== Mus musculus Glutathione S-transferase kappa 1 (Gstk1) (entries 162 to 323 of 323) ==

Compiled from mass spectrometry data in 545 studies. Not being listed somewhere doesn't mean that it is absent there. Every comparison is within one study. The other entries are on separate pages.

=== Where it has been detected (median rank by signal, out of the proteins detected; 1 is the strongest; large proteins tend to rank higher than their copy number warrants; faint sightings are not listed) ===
hippocampal neurons [no. 3700 of 7300 (2 studies, 3600 to 3800)]
retina [no. 3600 of 6700 (4 studies, 2300 to 3900)]
cortical cultures (Mus musculus with Human alphaherpesvirus 1) [no. 2800 of 4100 (1 study)]
bEnd.3 cells [no. 3200 of 5300 (2 studies, 3200 to 3300)]
mammary xenograft tumor (Homo sapiens with Mus musculus) [no. 4100 of 8100 (1 study)]
marginal zone B cells [no. 3200 of 4900 (1 study)]
splenic marginal zone B cells [no. 3200 of 4900 (1 study)]
embryonic stem cells [no. 3400 of 5600 (3 studies, 3100 to 4700)]
round spermatids [no. 3700 of 6100 (2 studies, 3300 to 4100)]
spleen B cells [no. 3800 of 5900 (2 studies, 3600 to 4000)]
anterior presomitic mesoderm [no. 4300 of 7500 (1 study)]
neural retina [no. 3600 of 5300 (1 study)]
posterior presomitic mesoderm [no. 4400 of 7400 (1 study)]
lymph node T cells [no. 4400 of 7000 (1 study)]
somites [no. 4500 of 7500 (1 study)]
embryonic fibroblasts [no. 5000 of 8800 (1 study)]
N9 microglia [no. 4200 of 6300 (1 study)]
NSC-34 cells [no. 4300 of 6300 (1 study)]
pluripotent stem cells [no. 4500 of 7000 (1 study)]
pelvis [no. 4200 of 6100 (1 study)]
neuroblastoma tumor [no. 4900 of 8200 (2 studies, 3800 to 6000)]
mast cells [no. 4400 of 6600 (1 study)]
blood progenitor cells [no. 5700 of 8300 (1 study)]
cortical neurons [no. 5900 of 8600 (1 study)]

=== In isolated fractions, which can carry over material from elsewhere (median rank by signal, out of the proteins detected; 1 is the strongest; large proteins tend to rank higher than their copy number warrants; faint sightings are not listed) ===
liver, mitochondria [no. 110 of 1600 (9 studies, middle half 99 to 160)]
primary hepatocytes, insoluble fraction [no. 160 of 2200 (1 study)]
liver, cytoplasm [no. 290 of 6600 (1 study)]
liver, nuclear extract [no. 360 of 6500 (1 study)]
kidney, extracted fraction [no. 230 of 2300 (1 study)]
kidney, mitochondria [no. 180 of 1100 (2 studies, 160 to 200)]
kidney tubular epithelial cells, mitochondria [no. 200 of 1400 (1 study)]
heart, membranes [no. 340 of 3800 (2 studies, 240 to 440)]
heart, mitochondria [no. 170 of 890 (12 studies, middle half 160 to 220)]
brown adipose tissue, mitochondria [no. 200 of 1100 (7 studies, 190 to 290)]
gastrocnemius muscle, soluble fraction [no. 420 of 4300 (1 study)]
kidney, nuclear extract [no. 540 of 7200 (1 study)]
skeletal muscle, mitochondria [no. 210 of 1000 (1 study)]
liver, extracellular vesicles [no. 250 of 1400 (1 study)]
liver, membranes [no. 430 of 3500 (1 study)]
heart, decellularized extracellular matrix [no. 430 of 2600 (1 study)]
heart left ventricle, soluble fraction [no. 570 of 3800 (1 study)]
lung, nuclear extract [no. 930 of 7400 (1 study)]
primary hepatocytes, culture medium [no. 630 of 2900 (1 study)]
lung, soluble fraction [no. 560 of 1900 (1 study)]
brain, mitochondria [no. 720 of 3100 (1 study)]
gonadal white adipocytes, culture medium [no. 1100 of 6900 (1 study)]
skeletal muscle, soluble fraction [no. 800 of 3100 (1 study)]
brain microvessels, microvascular fragments [no. 1400 of 9100 (1 study)]
liver, extracellular matrix [no. 810 of 2800 (1 study)]
brain, membranes [no. 1200 of 4600 (1 study)]
cerebral cortex, synaptoneurosomes [no. 1600 of 8600 (1 study)]
hippocampus, synaptosomes [no. 1400 of 5300 (2 studies, 660 to 2100)]
cerebral cortex, synaptosomes [no. 2300 of 8100 (1 study)]
bone marrow, membranes [no. 2500 of 8900 (1 study)]

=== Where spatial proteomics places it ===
mitochondrion [E14TG2a cells]

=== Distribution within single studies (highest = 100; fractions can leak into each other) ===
liver mitochondria 100, kidney mitochondria 39, heart mitochondria 30, brown adipose tissue mitochondria 20
right ventricle 100, left ventricle 74, left atrium 54, right atrium 47
liver 100, kidney 71, brain 29
kidney 100, lung 30, spleen 3, thymus 1
8-cell embryo 100, late 2-cell embryo 93, 4-cell embryo 90, MII oocytes 90, down to blastocyst 47
muscle-tendon junction 100, skeletal muscle 89, tendon 49
microglia 100, cultured microglia 21, BV-2 cells 1
liver 100, kidney 58, brain 18
heart 100, stomach 35, kidney 34, subcutaneous white adipose tissue 32, down to bone marrow 3

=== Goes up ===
splenic follicular B cells from mice, sorted and activated in culture with anti-IgM and IL-4 for 24 h | Myc knockout vs control | 1.6x (n=3)
biceps femoris muscle of young mice | voluntary wheel running vs sedentary, male mice at ZT4 | 2x (n=3)
biceps femoris muscle of young mice | voluntary wheel running vs sedentary, male mice at ZT16 | 1.6x (n=3)
single pre-implantation mouse embryos | mTOR inhibitor (2 days) vs normal E4.5 | 2.1x (n=5)
brain of C57BL/6J mice | 4 weeks vs 1 week of age | 2.8x (n=9)
mouse CD8 T cells activated and expanded in culture for 8 days | Dot1l knockout vs wild type | 1.5x (n=4)
gastrocnemius muscle of adult male mice | COX10 knockout vs wild type | 1.6x (n=3)
mini-gut organoids grown from mouse Lgr5+ intestinal stem cells in Matrigel | differentiated enterocyte-like state (Wnt inhibition with IWP-2) vs crypt-like state (Wnt stimulation with CHIR99021) | 3x (n=3)
mini-gut organoids grown in Matrigel from mouse Lgr5+ intestinal stem cells | differentiated (Wnt inhibition, IWP-2) vs crypt-like (Wnt stimulation, CHIR99021) | 3x (n=3)
kidney of C57BL/6J mice | 4 weeks vs 1 week of age | 7.7x (n=10)
liver of male C57BL/6 mice | NPLC0393 vs no NPLC0393, both with CCl4 | 1.8x (n=3)
liver tissue of adult male C57BL/6N mice on a high-fat diet | IMT vs vehicle, both on a high-fat diet | 1.5x (n=3)
liver tissue of adult male C57BL/6N mice on a high-fat diet vs liver tissue of adult male C57BL/6N mice on a chow diet | high-fat diet vs chow diet, both vehicle-treated | 1.5x (n=3)
ultrapure mitochondria isolated from liver of adult male C57BL/6N mice on a high-fat diet vs ultrapure mitochondria isolated from liver of adult male C57BL/6N mice on a chow diet | high-fat diet vs chow diet, both vehicle-treated | 1.6x (n=3)
extracellular vesicles secreted from mouse liver | high-fat diet steatosis vs control diet | 2.1x (n=10)
liver of C57BL/6J mice | 4 weeks vs 1 week of age | 4.2x (n=10)
liver of mice | long-acting glucagon analogue vs vehicle, chow diet | 1.7x (n=4)
liver of mice | high-fat diet vs low-fat diet | 1.7x (n=5)
neural retina of mice at postnatal day 18 | rd10 (vehicle-treated) vs normal C57BL/6J | 1.6x (n=4)
primary hepatocytes isolated from liver of adult male C57BL/6NTac mice and 2D-cultured vs liver of adult male C57BL/6NTac mice | 24 h 2D culture of primary hepatocytes vs whole liver | 2.5x (n=8)
quadriceps muscle of young mice | voluntary wheel running vs sedentary, female mice at ZT16 | 1.6x (n=3)
spleen of C57BL/6J mice | 4 weeks vs 1 week of age | 2x (n=10)
synaptic membrane fraction from striatum of mice | glutamatergic neuron-specific Fbxo7 knockout vs wild type | 1.7x (n=3)
testes of adult mice | Mov10l1 conditional knockout vs littermate control | 2x (n=5)

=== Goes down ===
3T3-L1 adipocytes differentiated in culture | Lactobacillus reuteri lysate vs untreated, day 8 of differentiation | 1.7x (n=4)
primary B cells from mouse lymph nodes, activated in culture | LPS + IL-4 stimulation vs naive | 4x (n=3)
CD19+ B cells sorted from lymph nodes of adult C57BL/6 mice | LPS and IL-4 (24 h) vs naive | 2.3x (n=3)
splenic CD23+ B cells from mice, purified and stimulated in vitro | TLR9 ligand added vs none, in wild-type B cells stimulated with anti-IgM and anti-CD40 | 1.3x (n=4)
splenic CD23+ B cells from mice, purified and stimulated in vitro | TLR9 ligand added vs none, in Rock1 knockout B cells stimulated with anti-IgM and anti-CD40 | 1.4x (n=4)
B cells purified from lymph nodes of adult C57BL/6 mice | anti-CD40 + IL-4 (40 h) vs naive | 2.2x (n=3)
B cells purified from lymph nodes of adult C57BL/6 mice | anti-IgM + anti-CD40 (40 h) vs naive | 1.9x (n=3)
B cells purified from lymph nodes of adult C57BL/6 mice | anti-IgM + anti-CD40 + IL-4 (40 h) vs naive | 2.4x (n=3)
B cells purified from lymph nodes of adult C57BL/6 mice | anti-IgM + IL-4 (40 h) vs naive | 1.8x (n=3)
crude mitochondrial fraction from brown adipose tissue of adult mice | cold (6 °C) for 7 days vs thermoneutrality (30 °C) | 1.6x (n=3)
CD8+ T cells from wild-type mice | CD3/CD28 stimulation for 48 h vs not stimulated, Foxk1 knockout | 2.7x (n=4)
isolated colonic epithelial cells of mice | Citrobacter rodentium infection (14 days) vs uninfected, in epithelial Dhps-deleted mice | 1.5x (n=3)
isolated colonic epithelial cells of mice | epithelial Dhps deletion vs floxed control, both infected with Citrobacter rodentium | 1.6x (n=3)
EpCAM+ colonic epithelial cells sorted from distal colon of C57BL/6 mice | wild-type C. rodentium-attached cells (6 dpi) vs uninfected | 1.5x (n=3)
EpCAM+ colonic epithelial cells sorted from distal colon of C57BL/6 mice | CRM12 C. rodentium-attached cells (6 dpi) vs uninfected | 1.3x (n=3)
in vitro activated cytotoxic T lymphocytes from mouse, maintained in IL-2 | Usp30 knockout vs wild type, both restimulated with anti-CD3 for 4.5 h | 1.8x (n=4)
in vitro activated cytotoxic T lymphocytes from mouse, maintained in IL-2 | Usp30 knockout vs wild type, both restimulated with anti-CD3 for 4.5 h plus cycloheximide | 1.7x (n=4)
epididymal visceral white adipose tissue of mice | 8 weeks high-fat diet vs 8 weeks regular chow | 5.7x (n=5)
epididymal visceral white adipose tissue of mice | 4 weeks high-fat diet then 4 weeks chow vs 8 weeks regular chow | 8.4x (n=5)
mouse embryonic stem cell-derived gastruloids | 96 h vs 0 h | 1.8x (n=3)
medium conditioned for 24 h by gonadal white adipose tissue adipocytes from high-fat-diet-fed mice | medium from Atg7 knockout adipocytes vs medium from wild type adipocytes, both on high-fat diet | 2.3x (n=4)
hearts of 26-day-old Bud23 fl/fl mice | Bud23 knockout (Mck-Cre) vs Cre-negative littermate control | 3.4x (n=3)
ultrapure mitochondria isolated from hearts of 17-week-old mice | Ssbp1 knockout vs control | 1.4x (n=5)
heart tissue of mice | heterozygous Chchd10 mutant knock-in vs wild type | 4x (n=4)
heart of young mice | cardiac-specific Cox10 knockout vs wild type | 2.4x (n=5)
Percoll-purified mitochondria from hearts of mice | Polrmt knockout vs control | 2.1x (n=9)
Percoll-purified mitochondria from hearts of mice | Tfam knockout vs control | 2.9x (n=2)
Percoll-purified mitochondria from hearts of mice | Mterf4 knockout vs control | 2.5x (n=4)
Percoll-purified mitochondria from hearts of mice | Lrpprc knockout vs control | 2.1x (n=3); this study has 2 more such comparisons
heart tissue of mice | Barth syndrome model vs wild type, both given solvent | 2.8x (n=3)
hearts of mice | AAV wild-type Rbm20 vs PBS, in wild-type mice | 1.6x (n=4)
hearts of mice | Rbm20-R636Q homozygous (DCM) vs wild type, both given PBS | 1.5x (n=4)
Hoxb8-immortalized myeloid progenitors from C57BL/6 mice differentiated into macrophages in culture | CCDC134 knockout vs control sgRen | 1.6x (n=4)
intestinal epithelial cells isolated from the colon of mice | wild-type Citrobacter rodentium infection vs uninfected | 1.4x (n=2)
kidney of adult mice | unilateral ureteral obstruction vs sham operation | 10x (n=5)
kidney of mice with hepatocyte-specific Uox deletion and control mice | liver-specific Uox knockout vs control | 1.9x (n=6)
mitochondria isolated from liver of adult C3H/HeJ mice | DEN-induced tumor vs saline-treated liver | 2.3x (n=8)
mitochondria isolated from liver of adult C3H/HeJ mice | DEN-induced tumor vs nontumor tissue of DEN-treated mice | 1.6x (n=9)
liver of C57BL/6N-background mice | Apc/Smad4 intestinal cancer cachexia vs wild-type littermates, females | 1.5x (n=2)
liver of C57BL/6N-background mice | Apc/Smad4 intestinal cancer cachexia vs wild-type littermates, males | 1.4x (n=2)
liver of BALB/c nude mice | SEKI melanoma xenograft cachexia vs tumour-free controls, females | 1.5x (n=2)
liver of male C57BL/6 mice | CCl4 vs olive oil control | 1.5x (n=3)
liver of LAP-tTA/tetO-MYC mice | MYC-driven hepatocellular carcinoma (MYC on) vs normal liver (MYC off) | 4.6x (n=9)
lung tissue of mice | bleomycin-induced fibrosis at day 28 vs healthy day 0 | 1.6x (n=4)
lung of adult C57BL/6J mice | bleomycin (21 days) vs PBS, in wild type | 1.4x (n=3)
cultured primary mouse mast cells | IL-4 and IL-33 vs untreated | 1.9x (n=4)
oocyte-like cells (mini-oocytes) induced in culture from mouse embryonic stem cells vs fully grown oocytes collected from ovaries of mice | 4F mini-oocytes (day 21) vs in vivo fully grown oocytes | 1.9x (n=3)
right ventricle of mice | Pkp2 conditional knockout vs control | 1.7x (n=5)
right ventricle of adult mice | high-fat diet, L-NAME and chronic hypoxia vs standard chow diet | 1.6x (n=4)

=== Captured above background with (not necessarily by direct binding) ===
streptavidin pull-downs from mouse cells expressing ectromelia virus C15 protein constructs | C15-TurboID proximity labeling vs 802-TurboID control | quantified only in Turbo-C15 (n=5)

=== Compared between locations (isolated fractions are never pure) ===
Mus musculus brain | pericentric heterochromatin vs whole nuclei, brain | quantified only in brain nuclei (n=3)
Mus musculus | brain capillary fraction vs whole brain lysate | 2.8x higher (n=4)
Mus musculus | isolated brain endothelial cells vs full brain tissue | 3.4x higher (n=4)
Mus musculus | cTECs vs mTECs | 1.6x higher (n=3)
Mus musculus | distal vs proximal colon epithelium | 2.2x lower (n=4)
Mus musculus mitochondria | heart vs skeletal muscle mitochondria, fed | 5x higher (n=5)
Mus musculus mitochondria | kidney vs liver | 2.4x lower (n=5)
Mus musculus | kidney vs brain | 2.4x higher (n=2)
Mus musculus | kidney vs brain | 3.1x higher (n=2)
Mus musculus nuclear extract | kidney vs liver, ZT4 | 1.5x lower (n=3)
Mus musculus nuclear extract | kidney vs liver, ZT10 | 3.4x lower (n=3)
Mus musculus | Lgr5-high cells vs Lgr5-low cells | 1.8x lower (n=12)
Mus musculus mitochondria | liver vs heart | 3.4x higher (n=5)
Mus musculus | liver vs brain | 3.5x higher (n=2)
Mus musculus | liver vs brain | 5.4x higher (n=2)
Mus musculus | lung vs kidney | 3.7x lower (n=3)
Mus musculus membranes | lung vs liver | 3.4x lower (n=3)
Mus musculus nuclear extract | lung vs liver, ZT7 | 1.7x lower (n=3)
Mus musculus nuclear extract | lung vs liver, ZT10 | 8.1x lower (n=3)
Mus musculus | sorted mast cells vs total peritoneal exudate cells | 5.3x higher (n=6)
heart tissue of mice | right atrium vs right ventricle | 1.9x lower (n=3)
soleus muscle of mice, dissected into parts | tendon vs central muscle | 1.9x lower (n=4)
soleus muscle of mice, dissected into parts | tendon vs muscle-tendon junction | 2.1x lower (n=4)
Mus musculus | thymus vs spleen | 2.2x lower (n=3)